== ndk, nucleoside diphosphate kinase (ndk), Salmonella enterica [FQ312003.1_prot_CBW18589.1_2497] ==

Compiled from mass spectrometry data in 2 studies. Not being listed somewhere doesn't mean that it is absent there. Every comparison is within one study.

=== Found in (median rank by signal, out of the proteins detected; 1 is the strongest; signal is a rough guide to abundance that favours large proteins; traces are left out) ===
• cultured cells | #200 of 1600 (2 studies, 64 to 330)

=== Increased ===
• Salmonella enterica serovar Typhimurium SL1344 cultures grown in LB 0.3 M NaCl for 4 h; 1 mM 3-methylindole vs mock: 1.4-fold (n=4)
• Salmonella enterica serovar Typhimurium SL1344 cultures grown in LB 0.3 M NaCl for 4 h; 1 mM 6-methylindole vs mock: 1.4-fold (n=4)
• Salmonella enterica serovar Typhimurium SL1344 cultures grown in LB 0.3 M NaCl for 4 h; 1 mM 7-methylindole vs mock: 1.5-fold (n=4)